**PA4180 (Probable acetolactate synthase large subunit), Pseudomonas aeruginosa**

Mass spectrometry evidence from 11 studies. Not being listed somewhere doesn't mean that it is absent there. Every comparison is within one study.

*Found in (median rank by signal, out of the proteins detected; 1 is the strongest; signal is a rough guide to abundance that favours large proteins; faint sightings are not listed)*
* cultured cells (Pseudomonas aeruginosa with Pseudomonas phage WCHPA-P1); rank 430 of 3400 (1 study)
* cultured cells; rank 910 of 2800 (9 studies, middle half 700 to 970)
* cultured cells (Pseudomonas aeruginosa with Pseudomonas phage phiKZ); rank 1500 of 3000 (2 studies, 1000 to 2000)
* intracellular in epithelial cells (Pseudomonas aeruginosa with Homo sapiens); rank 1900 of 4200 (1 study)

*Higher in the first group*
* Pseudomonas aeruginosa cultured in LB medium to early stationary phase; oxaborole-resistant mutant 5 vs wild type: 1.7-fold (n=4)
* Pseudomonas aeruginosa cultured in LB medium to early stationary phase; oxaborole-resistant mutant 7 vs wild type: 1.7-fold (n=4)
* Pseudomonas aeruginosa cultured in LB medium to early stationary phase; oxaborole-resistant mutant 11 vs wild type: 1.5-fold (n=4)